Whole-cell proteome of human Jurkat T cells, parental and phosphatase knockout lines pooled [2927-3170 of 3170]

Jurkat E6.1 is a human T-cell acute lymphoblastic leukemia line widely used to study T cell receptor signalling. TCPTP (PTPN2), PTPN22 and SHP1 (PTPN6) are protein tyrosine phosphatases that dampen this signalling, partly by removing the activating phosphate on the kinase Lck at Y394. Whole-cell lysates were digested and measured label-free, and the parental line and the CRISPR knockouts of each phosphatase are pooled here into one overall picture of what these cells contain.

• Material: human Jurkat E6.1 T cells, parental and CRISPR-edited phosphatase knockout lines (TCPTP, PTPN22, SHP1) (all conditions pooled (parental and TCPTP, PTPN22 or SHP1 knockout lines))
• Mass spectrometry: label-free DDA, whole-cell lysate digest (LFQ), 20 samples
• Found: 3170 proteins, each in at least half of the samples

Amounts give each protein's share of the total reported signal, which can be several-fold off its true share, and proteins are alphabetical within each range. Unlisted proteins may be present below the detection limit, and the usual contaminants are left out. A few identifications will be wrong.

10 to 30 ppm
• AAK1 (AP2-associated protein kinase 1)
• ABHD12 (Lysophosphatidylserine lipase ABHD12)
• ACSF2 (Medium-chain acyl-CoA ligase ACSF2, mitochondrial)
• ADK (Adenosine kinase)
• AHCTF1 (Protein ELYS)
• ALG3 (Dol-P-Man:Man(5)GlcNAc(2)-PP-Dol alpha-1,3-mannosyltransferase)
• ANAPC16 (Anaphase-promoting complex subunit 16)
• ANKMY2 (Ankyrin repeat and MYND domain-containing protein 2)
• ANKRD28 (Serine/threonine-protein phosphatase 6 regulatory ankyrin repeat subunit A)
• ARFIP2 (Arfaptin-2)
• ARHGAP25 (Rho GTPase-activating protein 25)
• ARHGAP30 (Rho GTPase-activating protein 30)
• ARK2N (Protein ARK2N)
• ARL2BP (ADP-ribosylation factor-like protein 2-binding protein)
• ASMTL (Probable bifunctional dTTP/UTP pyrophosphatase/methyltransferase protein)
• ASPSCR1 (Tether containing UBX domain for GLUT4)
• ATP6V0A2 (V-type proton ATPase 116 kDa subunit a 2)
• ATRX (Transcriptional regulator ATRX)
• BARGIN/SH3BP1 (Bargin)
• BICD2 (Protein bicaudal D homolog 2)
• BRD1 (Bromodomain-containing protein 1)
• BRD7 (Bromodomain-containing protein 7)
• BTAF1 (TATA-binding protein-associated factor 172)
• BUD13 (BUD13 homolog)
• C1orf52 (UPF0690 protein C1orf52)
• C2CD5 (C2 domain-containing protein 5)
• C5orf22 (UPF0489 protein C5orf22)
• CACTIN (Splicing factor Cactin)
• CASP10 (Caspase-10)
• CDKN2D (Cyclin-dependent kinase 4 inhibitor D)
• CDS2 (Phosphatidate cytidylyltransferase 2)
• CEP131 (Centrosomal protein of 131 kDa)
• CHCHD4 (Mitochondrial intermembrane space import and assembly protein 40)
• CLASP1 (CLIP-associating protein 1)
• CLIP1 (CAP-Gly domain-containing linker protein 1)
• CMPK2 (UMP-CMP kinase 2, mitochondrial)
• COG4 (Conserved oligomeric Golgi complex subunit 4)
• COG6 (Conserved oligomeric Golgi complex subunit 6)
• CPD (Carboxypeptidase D)
• CSNK1A1/CSNK1A1L (Casein kinase I isoform alpha)
• CUSTOS (Protein CUSTOS)
• CUX1 (Protein CASP)
• CYFIP1 (Cytoplasmic FMR1-interacting protein 1)
• DIP2B (Disco-interacting protein 2 homolog B)
• DLGAP5 (Disks large-associated protein 5)
• DNAJB12 (DnaJ homolog subfamily B member 12)
• DNMT3A (DNA (cytosine-5)-methyltransferase 3A)
• DPM3 (Dolichol-phosphate mannosyltransferase subunit 3)
• DPP9 (Dipeptidyl peptidase 9)
• DSCC1 (Sister chromatid cohesion protein DCC1)
• EEFSEC (Selenocysteine-specific elongation factor)
• EFHD1 (EF-hand domain-containing protein D1)
• EIF2B4 (Translation initiation factor eIF2B subunit delta)
• ELL (RNA polymerase II elongation factor ELL)
• ERBIN (Erbin)
• EXOC4 (Exocyst complex component 4)
• FAM98A (Protein FAM98A)
• FAS (Tumor necrosis factor receptor superfamily member 6)
• FGD3 (FYVE, RhoGEF and PH domain-containing protein 3)
• FRYL (Protein furry homolog-like)
• GALNT7 (N-acetylgalactosaminyltransferase 7)
• GHITM (Growth hormone-inducible transmembrane protein)
• GIMAP7 (GTPase IMAP family member 7)
• GLE1 (mRNA export factor GLE1)
• GLMN (Glomulin)
• GMPR2 (GMP reductase 2)
• GOLGA2 (Golgin subfamily A member 2)
• GSTM2 (Glutathione S-transferase Mu 2)
• GSTM3 (Glutathione S-transferase Mu 3)
• GTF3C1 (General transcription factor 3C polypeptide 1)
• HAUS4 (HAUS augmin-like complex subunit 4)
• HAUS5 (HAUS augmin-like complex subunit 5)
• HELZ (Probable helicase with zinc finger domain)
• HNRNPLL (Heterogeneous nuclear ribonucleoprotein L-like)
• HS2ST1 (Heparan sulfate 2-O-sulfotransferase 1)
• INTS12 (Integrator complex subunit 12)
• INTS3 (Integrator complex subunit 3)
• INTS5 (Integrator complex subunit 5)
• INTS7 (Integrator complex subunit 7)
• ISOC2 (Isochorismatase domain-containing protein 2)
• KASH5 (Protein KASH5)
• KCTD12 (BTB/POZ domain-containing protein KCTD12)
• KIF20A (Kinesin-like protein KIF20A)
• KLC2 (Kinesin light chain 2)
• KMT2A (Histone-lysine N-methyltransferase 2A)
• KMT2D (Histone-lysine N-methyltransferase 2D)
• LGALS1 (Galectin-1)
• LGMN (Legumain)
• LRBA (Lipopolysaccharide-responsive and beige-like anchor protein)
• LRRC58 (Leucine-rich repeat-containing protein 58)
• LUZP1 (Leucine zipper protein 1)
• MAGED2 (Melanoma-associated antigen D2)
• MED23 (Mediator of RNA polymerase II transcription subunit 23)
• MED24 (Mediator of RNA polymerase II transcription subunit 24)
• MEN1 (Menin)
• MIA2 (Melanoma inhibitory activity protein 2)
• MIER1 (Mesoderm induction early response protein 1)
• MIS12 (Protein MIS12 homolog)
• MPRIP (Myosin phosphatase Rho-interacting protein)
• MRPL11 (Large ribosomal subunit protein uL11m)
• MRPL38 (Large ribosomal subunit protein mL38)
• MRPL47 (Large ribosomal subunit protein uL29m)
• MRPL53 (Large ribosomal subunit protein mL53)
• MRPS15 (Small ribosomal subunit protein uS15m)
• MTMR1 (Phosphatidylinositol-3-phosphate phosphatase MTMR1)
• MYO7B (Unconventional myosin-VIIb)
• NCAPD3 (Condensin-2 complex subunit D3)
• NDE1 (Nuclear distribution protein nudE homolog 1)
• NEMF (Ribosome quality control complex subunit NEMF)
• NIPBL (Nipped-B-like protein)
• NMD3 (60S ribosomal export protein NMD3)
• NUDT16L1 (Tudor-interacting repair regulator protein)
• NUSAP1 (Nucleolar and spindle-associated protein 1)
• OAS3 (2'-5'-oligoadenylate synthase 3)
• OTUD4 (OTU domain-containing protein 4)
• OTULIN (Ubiquitin thioesterase otulin)
• OVCA2 (Esterase OVCA2)
• PAG1 (Phosphoprotein associated with glycosphingolipid-enriched microdomains 1)
• PANX1 (Pannexin-1)
• PARP12 (Protein mono-ADP-ribosyltransferase PARP12)
• PARP14 (Protein mono-ADP-ribosyltransferase PARP14)
• PCF11 (Pre-mRNA cleavage complex 2 protein Pcf11)
• PDHX (Pyruvate dehydrogenase protein X component, mitochondrial)
• PELP1 (Proline-, glutamic acid- and leucine-rich protein 1)
• PIP4K2C (Phosphatidylinositol 5-phosphate 4-kinase type-2 gamma)
• PJA2 (E3 ubiquitin-protein ligase Praja-2)
• PLBD2 (Putative phospholipase B-like 2)
• POLR2D (DNA-directed RNA polymerase II subunit RPB4)
• POLR3C (DNA-directed RNA polymerase III subunit RPC3)
• PPP1R9B (Neurabin-2)
• PPP4R2 (Serine/threonine-protein phosphatase 4 regulatory subunit 2)
• PRPF18 (Pre-mRNA-splicing factor 18)
• PSD4 (PH and SEC7 domain-containing protein 4)
• PTK7 (Inactive tyrosine-protein kinase 7)
• QSOX2 (Sulfhydryl oxidase 2)
• RAB3GAP1 (Rab3 GTPase-activating protein catalytic subunit)
• RAB3GAP2 (Rab3 GTPase-activating protein non-catalytic subunit)
• RABEP1 (Rab GTPase-binding effector protein 1)
• RABEP2 (Rab GTPase-binding effector protein 2)
• RBM33 (RNA-binding protein 33)
• RPUSD2 (Pseudouridylate synthase RPUSD2)
• RRP1 (Ribosomal RNA processing protein 1 homolog A)
• RUFY3 (Protein RUFY3)
• SCAF1 (Splicing factor, arginine/serine-rich 19)
• SCAF11 (Protein SCAF11)
• SCFD2 (Sec1 family domain-containing protein 2)
• SDE2 (Splicing regulator SDE2)
• SEMA4D (Semaphorin-4D)
• SETMAR (Histone-lysine N-methyltransferase SETMAR)
• SLC12A2 (Solute carrier family 12 member 2)
• SLC30A7 (Zinc transporter 7)
• SLC44A1 (Choline transporter-like protein 1)
• SMC6 (Structural maintenance of chromosomes protein 6)
• SPAG7 (Sperm-associated antigen 7)
• STXBP3 (Syntaxin-binding protein 3)
• SYNRG (Synergin gamma)
• TAF12 (Transcription initiation factor TFIID subunit 12)
• TAF4 (Transcription initiation factor TFIID subunit 4)
• TAF6 (Transcription initiation factor TFIID subunit 6)
• TAL1 (T-cell acute lymphocytic leukemia protein 1)
• TASOR (Protein TASOR)
• TBC1D4 (TBC1 domain family member 4)
• TBPL1 (TATA box-binding protein-like 1)
• TDP2 (Tyrosyl-DNA phosphodiesterase 2)
• TELO2 (Telomere length regulation protein TEL2 homolog)
• TENT4B (Terminal nucleotidyltransferase 4B)
• TFAP4 (Transcription factor AP-4)
• TFB1M (Dimethyladenosine transferase 1, mitochondrial)
• TFDP1 (Transcription factor Dp-1)
• THNSL1 (Threonine synthase-like 1)
• TIMMDC1 (Complex I assembly factor TIMMDC1, mitochondrial)
• TMEM201 (Transmembrane protein 201)
• TMEM263 (Transmembrane protein 263)
• TMEM30A (Cell cycle control protein 50A)
• TMEM70 (Transmembrane protein 70, mitochondrial)
• TMUB1 (Transmembrane and ubiquitin-like domain-containing protein 1)
• TRAF2 (TNF receptor-associated factor 2)
• TRAPPC11 (Trafficking protein particle complex subunit 11)
• TRIM65 (E3 ubiquitin-protein ligase TRIM65)
• UBE2J1 (Ubiquitin-conjugating enzyme E2 J1)
• UBE3C (Ubiquitin-protein ligase E3C)
• UBQLN4 (Ubiquilin-4)
• UNC119B (Protein unc-119 homolog B)
• USP15 (Ubiquitin carboxyl-terminal hydrolase 15)
• USP3 (Ubiquitin carboxyl-terminal hydrolase 3)
• UTRN (Utrophin)
• VCL (Vinculin)
• VCPIP1 (Deubiquitinating protein VCPIP1)
• VIRMA (Protein virilizer homolog)
• VTI1A (Vesicle transport through interaction with t-SNAREs homolog 1A)
• WDR33 (pre-mRNA 3' end processing protein WDR33)
• WDR48 (WD repeat-containing protein 48)
• WDR62 (WD repeat-containing protein 62)
• ZC3H13 (Zinc finger CCCH domain-containing protein 13)
• ZFP91 (E3 ubiquitin-protein ligase ZFP91)
• ZGPAT (Zinc finger CCCH-type with G patch domain-containing protein)
• ZNF598 (E3 ubiquitin-protein ligase ZNF598)
• ZZEF1 (Zinc finger ZZ-type and EF-hand domain-containing protein 1)

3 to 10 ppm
• BRAP (BRCA1-associated protein)
• CDAN1 (Codanin-1)
• CKAP2 (Cytoskeleton-associated protein 2)
• CLSPN (Claspin)
• DIDO1 (Death-inducer obliterator 1)
• DPF3 (Zinc finger protein DPF3)
• EFEMP1 (EGF-containing fibulin-like extracellular matrix protein 1)
• FAM120B (Constitutive coactivator of peroxisome proliferator-activated receptor gamma)
• FBXO28 (F-box only protein 28)
• GCC1 (GRIP and coiled-coil domain-containing protein 1)
• GCC2 (GRIP and coiled-coil domain-containing protein 2)
• GOLGB1 (Golgin subfamily B member 1)
• GSN (Gelsolin)
• GTF2H2C/GTF2H2 (General transcription factor IIH subunit 2-like protein)
• GTPBP3 (5-taurinomethyluridine-[tRNA] synthase subunit GTPB3, mitochondrial)
• IFIT5 (Interferon-induced protein with tetratricopeptide repeats 5)
• KIF21B (Kinesin-like protein KIF21B)
• LSP1 (Lymphocyte-specific protein 1)
• MARK3 (MAP/microtubule affinity-regulating kinase 3)
• MRPS24 (Small ribosomal subunit protein uS3m)
• N4BP1 (NEDD4-binding protein 1)
• NSD3 (Histone-lysine N-methyltransferase NSD3)
• OSBPL3 (Oxysterol-binding protein-related protein 3)
• PAXBP1 (PAX3- and PAX7-binding protein 1)
• PIK3CB (Phosphatidylinositol 4,5-bisphosphate 3-kinase catalytic subunit beta isoform)
• PRORP (Mitochondrial ribonuclease P catalytic subunit)
• RFX5 (DNA-binding protein RFX5)
• RNF5 (E3 ubiquitin-protein ligase RNF5)
• S100A4 (Protein S100-A4)
• SETD1A (Histone-lysine N-methyltransferase SETD1A)
• SPATS2 (Spermatogenesis-associated serine-rich protein 2)
• SPEN (Msx2-interacting protein)
• TBC1D2B (TBC1 domain family member 2B)
• TK1 (Thymidine kinase, cytosolic)
• TONSL (Tonsoku-like protein)
• TOP3A (DNA topoisomerase 3-alpha)
• TUBGCP6 (Gamma-tubulin complex component 6)
• UBAP1 (Ubiquitin-associated protein 1)
• UBE2Q1 (Ubiquitin-conjugating enzyme E2 Q1)
• UIMC1 (BRCA1-A complex subunit RAP80)
• VPS26C (Vacuolar protein sorting-associated protein 26C)
• XAF1 (XIAP-associated factor 1)

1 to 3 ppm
• PLEKHA1 (Pleckstrin homology domain-containing family A member 1)
• SLC25A10 (Mitochondrial dicarboxylate carrier)
• UBE2C (Ubiquitin-conjugating enzyme E2 C)
• ZNF217 (Zinc finger protein 217)